SM 18:2;O2/25:0

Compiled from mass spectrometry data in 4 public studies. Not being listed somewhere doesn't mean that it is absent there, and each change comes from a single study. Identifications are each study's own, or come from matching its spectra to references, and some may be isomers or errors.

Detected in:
blood plasma (Homo sapiens) [2 studies]
kidney (Mus musculus) [1 study]
lung (Mus musculus) [1 study]
lung (Mus musculus with Mycobacterium tuberculosis) [1 study]